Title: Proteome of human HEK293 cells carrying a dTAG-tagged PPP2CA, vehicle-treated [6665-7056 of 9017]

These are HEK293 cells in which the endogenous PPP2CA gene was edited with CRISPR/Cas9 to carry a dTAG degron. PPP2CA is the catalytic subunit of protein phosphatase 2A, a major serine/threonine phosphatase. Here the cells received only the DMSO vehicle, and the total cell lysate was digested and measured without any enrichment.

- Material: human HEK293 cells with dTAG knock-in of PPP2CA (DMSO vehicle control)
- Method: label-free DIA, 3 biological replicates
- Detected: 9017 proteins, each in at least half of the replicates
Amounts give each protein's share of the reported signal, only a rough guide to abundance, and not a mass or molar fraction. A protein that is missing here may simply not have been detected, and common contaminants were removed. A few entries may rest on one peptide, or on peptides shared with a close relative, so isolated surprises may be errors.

- SREK1IP1 (Protein SREK1IP1)	5.3 ppm
- FBXO46 (F-box only protein 46)	5.3 ppm
- RNF4 (E3 ubiquitin-protein ligase RNF4)	5.3 ppm
- CYB5R4 (Cytochrome b5 reductase 4)	5.3 ppm
- C11orf96 (Uncharacterized protein C11orf96)	5.3 ppm
- MCEE (Methylmalonyl-CoA epimerase, mitochondrial)	5.3 ppm
- PLCG2 (1-phosphatidylinositol 4,5-bisphosphate phosphodiesterase gamma-2)	5.3 ppm
- IGSF3 (Immunoglobulin superfamily member 3)	5.3 ppm
- EOLA1/EOLA2 (Protein EOLA1)	5.3 ppm
- ADGRL1/ADGRL2 (Adhesion G protein-coupled receptor L1)	5.3 ppm
- HOXB9 (Homeobox protein Hox-B9)	5.2 ppm
- EMB (Embigin)	5.2 ppm
- ELAVL2 (ELAV-like protein 2)	5.2 ppm
- NDEL1 (Nuclear distribution protein nudE-like 1)	5.2 ppm
- DCAF4 (DDB1- and CUL4-associated factor 4)	5.2 ppm
- NRP2 (Neuropilin-2)	5.2 ppm
- GPBP1 (Vasculin)	5.2 ppm
- ARHGAP19 (Rho GTPase-activating protein 19)	5.2 ppm
- SLITRK5 (SLIT and NTRK-like protein 5)	5.2 ppm
- CENPT (Centromere protein T)	5.2 ppm
- FAAP100 (Fanconi anemia core complex-associated protein 100)	5.2 ppm
- GRM1 (Metabotropic glutamate receptor 1)	5.2 ppm, found in 2 of 3
- THNSL1 (Threonine synthase-like 1)	5.2 ppm
- E2F5 (Transcription factor E2F5)	5.2 ppm
- CENPB (Major centromere autoantigen B)	5.2 ppm
- PSMC3IP (Homologous-pairing protein 2 homolog)	5.2 ppm
- IGSF8 (Immunoglobulin superfamily member 8)	5.2 ppm
- BAG1 (BAG family molecular chaperone regulator 1)	5.2 ppm
- TOMM40L (Mitochondrial import receptor subunit TOM40B)	5.2 ppm
- FBXO38 (F-box only protein 38)	5.2 ppm
- POSTN (Periostin)	5.2 ppm
- TULP3 (Tubby-related protein 3)	5.2 ppm
- ABCC5 (ATP-binding cassette sub-family C member 5)	5.2 ppm
- SLC15A4 (Solute carrier family 15 member 4)	5.2 ppm
- PLEKHA3 (Pleckstrin homology domain-containing family A member 3)	5.2 ppm
- GLMP (Glycosylated lysosomal membrane protein)	5.2 ppm
- KCTD21 (BTB/POZ domain-containing protein KCTD21)	5.2 ppm
- C2orf69 (Mitochondrial protein C2orf69)	5.2 ppm
- FHIP1B (FHF complex subunit HOOK-interacting protein 1B)	5.2 ppm
- TRADD (Tumor necrosis factor receptor type 1-associated DEATH domain protein)	5.2 ppm
- SARAF (Store-operated calcium entry-associated regulatory factor)	5.1 ppm
- PCDH7 (Protocadherin-7)	5.1 ppm
- UBAP1 (Ubiquitin-associated protein 1)	5.1 ppm
- MCUB (Calcium uniporter regulatory subunit MCUb, mitochondrial)	5.1 ppm
- BLZF1 (Golgin-45)	5.1 ppm
- SNX19 (Sorting nexin-19)	5.1 ppm
- POGK (Pogo transposable element with KRAB domain)	5.1 ppm
- NACC2 (Nucleus accumbens-associated protein 2)	5.1 ppm
- ATG4A (Cysteine protease ATG4A)	5.1 ppm
- SLF2 (SMC5-SMC6 complex localization factor protein 2)	5.1 ppm
- RPUSD1 (RNA pseudouridylate synthase domain-containing protein 1)	5.1 ppm
- MAFG (Transcription factor MafG)	5.1 ppm
- MCM10 (Protein MCM10 homolog)	5.1 ppm
- PWWP2A (PWWP domain-containing protein 2A)	5.1 ppm
- ZDHHC6 (Palmitoyltransferase ZDHHC6)	5.1 ppm
- SERAC1 (Protein SERAC1)	5.1 ppm
- GLCE (D-glucuronyl C5-epimerase)	5.1 ppm
- LDLRAP1 (Low density lipoprotein receptor adapter protein 1)	5.1 ppm
- MFSD3 (Major facilitator superfamily domain-containing protein 3)	5.1 ppm
- CBWD6	5.1 ppm
- EFCAB7 (EF-hand calcium-binding domain-containing protein 7)	5.1 ppm
- EHD2/EHD4 (EH domain-containing protein 2)	5.1 ppm
- ZNF668 (Zinc finger protein 668)	5.1 ppm
- SLC26A2 (Sulfate transporter)	5.1 ppm
- RFXAP (Regulatory factor X-associated protein)	5.1 ppm
- SLC19A1 (Reduced folate transporter)	5.1 ppm
- CMIP (C-Maf-inducing protein)	5.1 ppm
- DAB2IP/RASAL2 (Disabled homolog 2-interacting protein)	5.1 ppm
- RNF141 (RING finger protein 141)	5.1 ppm
- PKIG (cAMP-dependent protein kinase inhibitor gamma)	5.1 ppm
- MED13L (Mediator of RNA polymerase II transcription subunit 13-like)	5.1 ppm
- ING4 (Inhibitor of growth protein 4)	5 ppm
- MANBA (Beta-mannosidase)	5 ppm
- RPAIN (RPA-interacting protein)	5 ppm
- FAM184A (Protein FAM184A)	5 ppm
- PDSS1 (All trans-polyprenyl-diphosphate synthase PDSS1)	5 ppm
- SERINC1 (Serine incorporator 1)	5 ppm
- RHBDD2 (Rhomboid domain-containing protein 2)	5 ppm
- TTMP (TPA-induced transmembrane protein)	5 ppm
- BTBD11	5 ppm
- ARID4A/ARID4B (AT-rich interactive domain-containing protein 4A)	5 ppm
- WASHC2C (WASH complex subunit 2C)	5 ppm
- ZBTB1 (Zinc finger and BTB domain-containing protein 1)	5 ppm
- CFAP410 (Cilia- and flagella-associated protein 410)	5 ppm
- TMEM63A (Mechanosensitive cation channel TMEM63A)	5 ppm
- FZD6 (Frizzled-6)	5 ppm
- VTI1A (Vesicle transport through interaction with t-SNAREs homolog 1A)	5 ppm
- DESI2 (Deubiquitinase DESI2)	5 ppm
- WNK3 (Serine/threonine-protein kinase WNK3)	5 ppm
- RAD54L (DNA repair and recombination protein RAD54-like)	5 ppm
- TP53I3 (Quinone oxidoreductase PIG3)	5 ppm
- CPE (Carboxypeptidase E)	5 ppm
- CYB5D2 (Neuferricin)	5 ppm
- LNX2 (Ligand of Numb protein X 2)	5 ppm
- BCL11A (BCL11 transcription factor A)	5 ppm
- RNF115 (E3 ubiquitin-protein ligase RNF115)	5 ppm
- GLIPR2 (Golgi-associated plant pathogenesis-related protein 1)	5 ppm
- KIZ (Centrosomal protein kizuna)	5 ppm
- CHST10 (Carbohydrate sulfotransferase 10)	5 ppm
- NBEAL1 (Neurobeachin-like protein 1)	4.9 ppm
- ZKSCAN4 (Zinc finger protein with KRAB and SCAN domains 4)	4.9 ppm
- SRGAP3 (SLIT-ROBO Rho GTPase-activating protein 3)	4.9 ppm
- EXTL3 (Exostosin-like 3)	4.9 ppm
- DHX32 (Putative pre-mRNA-splicing factor ATP-dependent RNA helicase DHX32)	4.9 ppm
- TMPPE (Transmembrane protein with metallophosphoesterase domain)	4.9 ppm
- FUT11 (GDP-fucose protein O-fucosyltransferase 4)	4.9 ppm
- TCTN3 (Tectonic-3)	4.9 ppm
- TRIM3 (Tripartite motif-containing protein 3)	4.9 ppm
- FBXL15 (F-box/LRR-repeat protein 15)	4.9 ppm
- PDE7A (High affinity 3',5'-cyclic-AMP phosphodiesterase 7A)	4.9 ppm
- RBL1 (Retinoblastoma-like protein 1)	4.9 ppm
- RAB30 (Ras-related protein Rab-30)	4.9 ppm
- COQ4 (Ubiquinone biosynthesis protein COQ4 homolog, mitochondrial)	4.9 ppm
- EEF2KMT (Protein-lysine N-methyltransferase EEF2KMT)	4.9 ppm
- TIPIN (TIMELESS-interacting protein)	4.9 ppm
- FOXO1 (Forkhead box protein O1)	4.9 ppm
- ITPKB/ITPKC (Inositol-trisphosphate 3-kinase B)	4.9 ppm
- DECR2 (Peroxisomal 2,4-dienoyl-CoA reductase [(3E)-enoyl-CoA-producing])	4.9 ppm
- XPA (DNA repair protein complementing XP-A cells)	4.9 ppm
- SPAG1 (Sperm-associated antigen 1)	4.9 ppm
- MELK (Maternal embryonic leucine zipper kinase)	4.9 ppm
- IREB2 (Iron-responsive element-binding protein 2)	4.9 ppm
- ARHGAP29 (Rho GTPase-activating protein 29)	4.9 ppm
- UIMC1 (BRCA1-A complex subunit RAP80)	4.9 ppm
- ARHGAP12 (Rho GTPase-activating protein 12)	4.9 ppm
- PARVB (Beta-parvin)	4.9 ppm
- TMEM120B (Transmembrane protein 120B)	4.9 ppm
- RGL2 (Ral guanine nucleotide dissociation stimulator-like 2)	4.9 ppm
- AP5S1 (AP-5 complex subunit sigma-1)	4.9 ppm
- DHRS3 (Short-chain dehydrogenase/reductase 3)	4.9 ppm
- CENPX (Centromere protein X)	4.9 ppm
- HJURP (Holliday junction recognition protein)	4.9 ppm
- CALCOCO1 (Calcium-binding and coiled-coil domain-containing protein 1)	4.8 ppm
- PIMREG (Protein PIMREG)	4.8 ppm
- TRPM4 (Transient receptor potential cation channel subfamily M member 4)	4.8 ppm
- CCNT2 (Cyclin-T2)	4.8 ppm
- ZNF195 (Zinc finger protein 195)	4.8 ppm
- MITD1 (MIT domain-containing protein 1)	4.8 ppm
- ZC3H10 (Zinc finger CCCH domain-containing protein 10)	4.8 ppm
- TAX1BP1 (Tax1-binding protein 1)	4.8 ppm
- TMEM135 (Transmembrane protein 135)	4.8 ppm
- ITPKC (Inositol-trisphosphate 3-kinase C)	4.8 ppm
- VCAN (Versican core protein)	4.8 ppm
- TBC1D22B (TBC1 domain family member 22B)	4.8 ppm
- MTRES1 (Mitochondrial transcription rescue factor 1)	4.8 ppm
- HES1 (Transcription factor HES-1)	4.8 ppm
- SMYD4 (Protein-lysine N-methyltransferase SMYD4)	4.8 ppm
- STX2 (Syntaxin-2)	4.8 ppm
- TADA2A (Transcriptional adapter 2-alpha)	4.8 ppm
- PEMT (Phosphatidylethanolamine N-methyltransferase)	4.8 ppm
- TPPP3 (Tubulin polymerization-promoting protein family member 3)	4.8 ppm
- SPG7 (Mitochondrial inner membrane m-AAA protease component paraplegin)	4.8 ppm
- PHLDA3 (Pleckstrin homology-like domain family A member 3)	4.8 ppm
- TBC1D25 (TBC1 domain family member 25)	4.8 ppm
- ADIPOR2 (Adiponectin receptor protein 2)	4.8 ppm
- IKZF5 (Zinc finger protein Pegasus)	4.8 ppm
- LRP1 (Prolow-density lipoprotein receptor-related protein 1)	4.8 ppm
- GLS2 (Glutaminase liver isoform, mitochondrial)	4.8 ppm
- EIF2AK1 (Eukaryotic translation initiation factor 2-alpha kinase 1)	4.8 ppm
- BARD1 (BRCA1-associated RING domain protein 1)	4.8 ppm
- RBFA (Putative ribosome-binding factor A, mitochondrial)	4.8 ppm
- ZSCAN21 (Zinc finger and SCAN domain-containing protein 21)	4.8 ppm
- ST7 (Suppressor of tumorigenicity 7 protein)	4.7 ppm
- CTNNA2 (Catenin alpha-2)	4.7 ppm
- MCOLN1 (Mucolipin-1)	4.7 ppm
- USP30 (Ubiquitin carboxyl-terminal hydrolase 30)	4.7 ppm
- PUSL1 (tRNA pseudouridine synthase-like 1)	4.7 ppm
- SLC25A23 (Mitochondrial adenyl nucleotide antiporter SLC25A23)	4.7 ppm
- MFAP3 (Microfibril-associated glycoprotein 3)	4.7 ppm
- PROSER3 (Proline and serine-rich protein 3)	4.7 ppm
- RAB3IP (Rab-3A-interacting protein)	4.7 ppm
- CDH3 (Cadherin-3)	4.7 ppm
- NMRK1 (Nicotinamide riboside kinase 1)	4.7 ppm
- ARRDC1 (Arrestin domain-containing protein 1)	4.7 ppm
- APOBEC3B (DNA dC->dU-editing enzyme APOBEC-3B)	4.7 ppm
- KMT5A (N-lysine methyltransferase KMT5A)	4.7 ppm
- ITGB5 (Integrin beta-5)	4.7 ppm
- RAB40C (Ras-related protein Rab-40C)	4.7 ppm
- EFNB2 (Ephrin-B2)	4.7 ppm
- NEIL2 (Endonuclease 8-like 2)	4.7 ppm
- COL2A1 (Collagen alpha-1(II) chain)	4.7 ppm
- TPGS1 (Tubulin polyglutamylase complex subunit 1)	4.7 ppm
- PTRH1 (Peptidyl-tRNA hydrolase)	4.7 ppm
- COL6A2 (Collagen alpha-2(VI) chain)	4.7 ppm
- TP53I11 (Tumor protein p53-inducible protein 11)	4.7 ppm
- ZNHIT3 (Zinc finger HIT domain-containing protein 3)	4.7 ppm
- CEP164 (Centrosomal protein of 164 kDa)	4.7 ppm
- TAF3 (Transcription initiation factor TFIID subunit 3)	4.7 ppm
- NGEF (Ephexin-1)	4.7 ppm
- KAZN (Kazrin)	4.7 ppm
- IFT46 (Intraflagellar transport protein 46 homolog)	4.7 ppm
- ARHGAP11A (Rho GTPase-activating protein 11A)	4.6 ppm
- PROSER1 (Proline and serine-rich protein 1)	4.6 ppm
- ANKRD26 (Ankyrin repeat domain-containing protein 26)	4.6 ppm
- FEZ2 (Fasciculation and elongation protein zeta-2)	4.6 ppm
- ZEB2 (Zinc finger E-box-binding homeobox 2)	4.6 ppm
- DNAJB14 (DnaJ homolog subfamily B member 14)	4.6 ppm
- TRAF3IP1 (TRAF3-interacting protein 1)	4.6 ppm
- SSX2IP (Afadin- and alpha-actinin-binding protein)	4.6 ppm
- WDR83 (WD repeat domain-containing protein 83)	4.6 ppm
- UHRF1BP1	4.6 ppm
- CPEB2/CPEB4 (Cytoplasmic polyadenylation element-binding protein 2)	4.6 ppm
- GFOD2 (Glucose-fructose oxidoreductase domain-containing protein 2)	4.6 ppm
- FASTKD1 (FAST kinase domain-containing protein 1, mitochondrial)	4.6 ppm
- AFF1 (AF4/FMR2 family member 1)	4.6 ppm
- DSTYK (Dual serine/threonine and tyrosine protein kinase)	4.6 ppm
- CFAP97 (Cilia- and flagella-associated protein 97)	4.6 ppm
- NECTIN1 (Nectin-1)	4.6 ppm
- CNEP1R1 (Nuclear envelope phosphatase-regulatory subunit 1)	4.6 ppm
- FANCL (E3 ubiquitin-protein ligase FANCL)	4.6 ppm
- RAB39B (Ras-related protein Rab-39B)	4.6 ppm
- NAV2 (Neuron navigator 2)	4.6 ppm
- CRADD (Death domain-containing protein CRADD)	4.6 ppm
- SLC39A8 (Metal cation symporter ZIP8)	4.6 ppm
- SNRNP48 (U11/U12 small nuclear ribonucleoprotein 48 kDa protein)	4.6 ppm
- ZNF131 (Zinc finger protein 131)	4.6 ppm
- TMEM237 (Transmembrane protein 237)	4.6 ppm
- COMMD10 (COMM domain-containing protein 10)	4.6 ppm
- GCHFR (GTP cyclohydrolase 1 feedback regulatory protein)	4.6 ppm
- CDK5RAP1 (Mitochondrial tRNA methylthiotransferase CDK5RAP1)	4.6 ppm
- ARL13B (ADP-ribosylation factor-like protein 13B)	4.6 ppm
- INTS6L (Integrator complex subunit 6-like)	4.6 ppm
- MUTYH (Adenine DNA glycosylase)	4.6 ppm
- PANK2/PANK3 (Pantothenate kinase 2, mitochondrial)	4.6 ppm
- ZIC1/ZIC2/ZIC5 (Zinc finger protein ZIC 1)	4.6 ppm
- KANK2 (KN motif and ankyrin repeat domain-containing protein 2)	4.6 ppm
- UPP1 (Uridine phosphorylase 1)	4.6 ppm
- KLHL26 (Kelch-like protein 26)	4.5 ppm
- RSPH3 (Radial spoke head protein 3 homolog)	4.5 ppm
- SHQ1 (Protein SHQ1 homolog)	4.5 ppm
- ZBTB34 (Zinc finger and BTB domain-containing protein 34)	4.5 ppm
- CCDC77 (Coiled-coil domain-containing protein 77)	4.5 ppm
- ZBTB40 (Zinc finger and BTB domain-containing protein 40)	4.5 ppm
- CDCA7L (Cell division cycle-associated 7-like protein)	4.5 ppm
- ANGEL1 (Protein angel homolog 1)	4.5 ppm
- SPICE1 (Spindle and centriole-associated protein 1)	4.5 ppm
- SALL2 (Sal-like protein 2)	4.5 ppm
- LENG1 (Leukocyte receptor cluster member 1)	4.5 ppm
- PIAS3 (E3 SUMO-protein ligase PIAS3)	4.5 ppm
- MINK1 (Misshapen-like kinase 1)	4.5 ppm
- TIFA (TRAF-interacting protein with FHA domain-containing protein A)	4.5 ppm
- ERBB2 (Receptor tyrosine-protein kinase erbB-2)	4.5 ppm
- MORC4 (MORC family CW-type zinc finger protein 4)	4.5 ppm
- ARHGAP10 (Rho GTPase-activating protein 10)	4.5 ppm
- STK35 (Serine/threonine-protein kinase 35)	4.5 ppm
- HOXA11 (Homeobox protein Hox-A11)	4.5 ppm
- USP40 (Ubiquitin carboxyl-terminal hydrolase 40)	4.5 ppm
- SH2B1 (SH2B adapter protein 1)	4.5 ppm
- GIPC2 (PDZ domain-containing protein GIPC2)	4.5 ppm, found in 2 of 3
- FBXO2 (F-box only protein 2)	4.5 ppm
- RAB11FIP2 (Rab11 family-interacting protein 2)	4.5 ppm
- MPP7 (MAGUK p55 subfamily member 7)	4.5 ppm
- BRI3BP (BRI3-binding protein)	4.5 ppm
- KRIT1 (Krev interaction trapped protein 1)	4.5 ppm
- CAB39L (Calcium-binding protein 39-like)	4.5 ppm
- RNF121 (E3 ubiquitin ligase RNF121)	4.5 ppm
- ATF2 (Cyclic AMP-dependent transcription factor ATF-2)	4.5 ppm
- ROR1 (Inactive tyrosine-protein kinase transmembrane receptor ROR1)	4.5 ppm
- FAM135A (Protein FAM135A)	4.5 ppm
- NES (Nestin)	4.5 ppm
- SLC22A18	4.4 ppm
- KHK (Ketohexokinase)	4.4 ppm
- FAM89A (Protein FAM89A)	4.4 ppm
- CCDC91 (Coiled-coil domain-containing protein 91)	4.4 ppm
- ACSM3 (Acyl-coenzyme A synthetase ACSM3, mitochondrial)	4.4 ppm
- CAMK1D (Calcium/calmodulin-dependent protein kinase type 1D)	4.4 ppm
- HECW2 (E3 ubiquitin-protein ligase HECW2)	4.4 ppm
- BRPF3 (Bromodomain and PHD finger-containing protein 3)	4.4 ppm
- PHF1 (PHD finger protein 1)	4.4 ppm
- ZBTB39 (Zinc finger and BTB domain-containing protein 39)	4.4 ppm
- APEX2 (DNA-(apurinic or apyrimidinic site) endonuclease 2)	4.4 ppm
- NDOR1 (NADPH-dependent diflavin oxidoreductase 1)	4.4 ppm
- ARHGAP27 (Rho GTPase-activating protein 27)	4.4 ppm
- FAM174A (Membrane protein FAM174A)	4.4 ppm, found in 2 of 3
- GAB1 (GRB2-associated-binding protein 1)	4.4 ppm
- NARF (Nuclear prelamin A recognition factor)	4.4 ppm
- NDUFAF8 (NADH dehydrogenase [ubiquinone] 1 alpha subcomplex assembly factor 8)	4.4 ppm
- ZFHX4 (Zinc finger homeobox protein 4)	4.4 ppm
- DAPK3 (Death-associated protein kinase 3)	4.4 ppm
- TMCO3 (Transmembrane and coiled-coil domain-containing protein 3)	4.4 ppm
- METTL9 (Protein-L-histidine N-pros-methyltransferase)	4.4 ppm
- RNF41 (E3 ubiquitin-protein ligase NRDP1)	4.4 ppm
- SIVA1 (Apoptosis regulatory protein Siva)	4.4 ppm
- ZNF581 (Zinc finger protein 581)	4.4 ppm
- ZDHHC18 (Palmitoyltransferase ZDHHC18)	4.4 ppm
- UNC93B1 (Protein unc-93 homolog B1)	4.4 ppm
- HLA-DPB1 (HLA class II histocompatibility antigen, DP beta 1 chain)	4.4 ppm
- DCLK1 (Serine/threonine-protein kinase DCLK1)	4.4 ppm
- PCTP (Phosphatidylcholine transfer protein)	4.4 ppm
- EPHB1 (Ephrin type-B receptor 1)	4.4 ppm
- PARP9 (Protein mono-ADP-ribosyltransferase PARP9)	4.4 ppm
- ENO3 (Beta-enolase)	4.4 ppm
- OGFRL1 (Opioid growth factor receptor-like protein 1)	4.4 ppm
- CANT1 (Soluble calcium-activated nucleotidase 1)	4.4 ppm
- WIPF3 (WAS/WASL-interacting protein family member 3)	4.4 ppm
- PARP16 (Protein mono-ADP-ribosyltransferase PARP16)	4.3 ppm
- CSPP1 (Centrosome and spindle pole-associated protein 1)	4.3 ppm
- ATP13A2 (Polyamine-transporting ATPase 13A2)	4.3 ppm
- EURL (Protein EURL homolog)	4.3 ppm
- KCTD6 (BTB/POZ domain-containing protein KCTD6)	4.3 ppm
- MADD (MAP kinase-activating death domain protein)	4.3 ppm
- CHPF2 (Chondroitin sulfate glucuronyltransferase)	4.3 ppm
- ZNF691 (Zinc finger protein 691)	4.3 ppm
- ACOX3 (Peroxisomal acyl-coenzyme A oxidase 3)	4.3 ppm
- AMMECR1L (AMMECR1-like protein)	4.3 ppm
- SETD1B (Histone-lysine N-methyltransferase SETD1B)	4.3 ppm
- FBXW9 (F-box/WD repeat-containing protein 9)	4.3 ppm
- RNF26 (E3 ubiquitin-protein ligase RNF26)	4.3 ppm
- PTOV1 (Prostate tumor-overexpressed gene 1 protein)	4.3 ppm
- AP5Z1 (AP-5 complex subunit zeta-1)	4.3 ppm
- NATD1 (Protein NATD1)	4.3 ppm
- PJA2 (E3 ubiquitin-protein ligase Praja-2)	4.3 ppm
- ZMAT3 (Zinc finger matrin-type protein 3)	4.3 ppm
- PJA1 (E3 ubiquitin-protein ligase Praja-1)	4.3 ppm
- TNIK (TRAF2 and NCK-interacting protein kinase)	4.3 ppm
- POLR3GL (DNA-directed RNA polymerase III subunit RPC7-like)	4.3 ppm
- CYBC1 (Cytochrome b-245 chaperone 1)	4.3 ppm
- SLC46A1 (Proton-coupled folate transporter)	4.3 ppm
- CCNQ (Cyclin-Q)	4.3 ppm
- GABPB1 (GA-binding protein subunit beta-1)	4.3 ppm
- NFKBIL1 (NF-kappa-B inhibitor-like protein 1)	4.3 ppm
- ABCB8 (Mitochondrial potassium channel ATP-binding subunit)	4.3 ppm
- CEP250 (Centrosome-associated protein CEP250)	4.3 ppm
- LTBP4 (Latent-transforming growth factor beta-binding protein 4)	4.3 ppm
- MTFMT (Methionyl-tRNA formyltransferase, mitochondrial)	4.3 ppm
- PLCD1 (1-phosphatidylinositol 4,5-bisphosphate phosphodiesterase delta-1)	4.3 ppm
- ZNF618 (Zinc finger protein 618)	4.3 ppm
- CTSV (Cathepsin L2)	4.3 ppm
- LIMK2 (LIM domain kinase 2)	4.3 ppm
- UBTD1/UBTD2 (Ubiquitin domain-containing protein 1)	4.3 ppm
- RTKN (Rhotekin)	4.3 ppm
- SLC29A2 (Equilibrative nucleoside transporter 2)	4.3 ppm
- CCDC106 (Coiled-coil domain-containing protein 106)	4.3 ppm
- PIGO (GPI ethanolamine phosphate transferase 3, catalytic subunit)	4.3 ppm
- AMPH (Amphiphysin)	4.3 ppm
- DGLUCY (D-glutamate cyclase, mitochondrial)	4.3 ppm
- CASP8AP2 (CASP8-associated protein 2)	4.2 ppm
- PGS1 (CDP-diacylglycerol--glycerol-3-phosphate 3-phosphatidyltransferase, mitochondrial)	4.2 ppm
- NFAT5 (Nuclear factor of activated T-cells 5)	4.2 ppm
- ANKS3 (Ankyrin repeat and SAM domain-containing protein 3)	4.2 ppm
- MVB12B (Multivesicular body subunit 12B)	4.2 ppm
- CNTN1 (Contactin-1)	4.2 ppm
- CEP83 (Centrosomal protein of 83 kDa)	4.2 ppm
- ARHGEF16 (Rho guanine nucleotide exchange factor 16)	4.2 ppm
- C1GALT1C1 (C1GALT1-specific chaperone 1)	4.2 ppm
- SLC35F6 (Solute carrier family 35 member F6)	4.2 ppm
- SPG11 (Spatacsin)	4.2 ppm
- ATP11B (Phospholipid-transporting ATPase IF)	4.2 ppm
- PATJ (InaD-like protein)	4.2 ppm
- YIPF2 (Protein YIPF2)	4.2 ppm
- ANTXR1 (Anthrax toxin receptor 1)	4.2 ppm
- STARD3 (StAR-related lipid transfer protein 3)	4.2 ppm
- RTEL1 (Regulator of telomere elongation helicase 1)	4.2 ppm
- MAP3K5 (Mitogen-activated protein kinase kinase kinase 5)	4.2 ppm
- ZNF460 (Zinc finger protein 460)	4.2 ppm
- ZNF507 (Zinc finger protein 507)	4.2 ppm
- GCH1 (GTP cyclohydrolase 1)	4.2 ppm
- CD302 (CD302 antigen)	4.2 ppm
- CAPN15 (Calpain-15)	4.2 ppm
- RAP1GAP2 (Rap1 GTPase-activating protein 2)	4.2 ppm
- SNTA1 (Alpha-1-syntrophin)	4.2 ppm
- GOLGA1 (Golgin subfamily A member 1)	4.2 ppm
- ZNF764 (Zinc finger protein 764)	4.2 ppm
- MEX3A (RNA-binding protein MEX3A)	4.2 ppm
- IKZF3 (Zinc finger protein Aiolos)	4.2 ppm
- AZI2 (5-azacytidine-induced protein 2)	4.2 ppm
- VPS54 (Vacuolar protein sorting-associated protein 54)	4.2 ppm
- PKIA (cAMP-dependent protein kinase inhibitor alpha)	4.2 ppm
- CTDSP1/CTDSPL (Carboxy-terminal domain RNA polymerase II polypeptide A small phosphatase 1)	4.2 ppm
- ATRN (Attractin)	4.2 ppm
- SGSM2 (Small G protein signaling modulator 2)	4.2 ppm
- ANKRD16 (Ankyrin repeat domain-containing protein 16)	4.2 ppm
- PTPRS (Receptor-type tyrosine-protein phosphatase S)	4.2 ppm
- ZMYND19 (Zinc finger MYND domain-containing protein 19)	4.2 ppm
- SMURF2 (E3 ubiquitin-protein ligase SMURF2)	4.2 ppm
- ANK1/ANK2/ANK3 (Ankyrin-1)	4.2 ppm
- DLG5 (Disks large homolog 5)	4.2 ppm
- CCDC8 (Coiled-coil domain-containing protein 8)	4.2 ppm
- HPSE (Heparanase)	4.2 ppm
- IFT80 (Intraflagellar transport protein 80 homolog)	4.2 ppm
- FAM234A (Protein FAM234A)	4.2 ppm
- SNX14 (Sorting nexin-14)	4.2 ppm
- FAHD2B (Oxaloacetate tautomerase FAHD2B, mitochondrial)	4.2 ppm
- TTLL4 (Tubulin monoglutamylase TTLL4)	4.1 ppm
- FBXO42 (F-box only protein 42)	4.1 ppm
- SMCR8 (Guanine nucleotide exchange protein SMCR8)	4.1 ppm
- NADSYN1 (Glutamine-dependent NAD(+) synthetase)	4.1 ppm
- TCF3 (Transcription factor E2-alpha)	4.1 ppm
- PLD6 (Mitochondrial cardiolipin hydrolase)	4.1 ppm
- DGAT1 (Diacylglycerol O-acyltransferase 1)	4.1 ppm
- GPC1 (Glypican-1)	4.1 ppm
- RASSF8 (Ras association domain-containing protein 8)	4.1 ppm